## Human plasma lipids 4 hours after a borage oil meal versus a control fat meal

Healthy adults in a blinded crossover study ate a meal made either with borage oil, which is rich in gamma-linolenic acid (GLA, 18:3 n-6), or with a control blend of corn, safflower, sunflower and olive oils. Plasma taken 4 hours after the meal was profiled by reversed-phase LC-MS lipidomics in positive ion mode. Dietary fatty acids first appear in blood triglycerides and later spread into other lipid classes.

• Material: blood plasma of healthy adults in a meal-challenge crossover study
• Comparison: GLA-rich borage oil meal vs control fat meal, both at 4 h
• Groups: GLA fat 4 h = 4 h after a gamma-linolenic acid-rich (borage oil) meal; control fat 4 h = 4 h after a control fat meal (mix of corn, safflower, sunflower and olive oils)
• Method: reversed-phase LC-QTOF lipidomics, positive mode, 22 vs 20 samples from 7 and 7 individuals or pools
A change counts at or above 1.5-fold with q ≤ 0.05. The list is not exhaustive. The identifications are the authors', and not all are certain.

Of 263 compounds tested, 21 were higher and none lower in “GLA fat 4 h” than in “control fat 4 h”.

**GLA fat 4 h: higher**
compound	fold	same_direction_in
TG 54:9	90x	22/22
TG 54:8	47x	22/22
TG 48:6	21x	22/22
TG 60:5	10x	22/22
TG 60:6	8.4x	22/22
TG 60:4	7.7x	22/22
TG 56:10	6.6x	22/22
TG 58:4	6.4x	22/22
DG 36:6	5.8x	22/22
TG 64:4	5.7x	22/22
TG 64:3	5.5x	22/22
TG 62:4	5.1x	22/22
TG 52:6	5x	22/22
TG 58:5	5x	22/22
TG 54:7	4.7x	22/22
TG 48:5	4.7x	22/22
DG 36:5	4.4x	22/22
LPC 18:3	3.7x	22/22
TG 56:9	3.6x	22/22
TG 46:5	3.4x	22/22
TG 62:3	3.1x	21/22

Triglycerides with several 18:3-compatible chains, led by TG 54:9 and TG 54:8, dominate the rise, together with DG 36:6, DG 36:5 and LPC 18:3. The increase in LPC 18:3 suggests that the dietary fatty acid is reaching phospholipid-derived pools. The 18:3 isomers cannot be told apart by this method. The replicates are repeat test days from 7 individuals.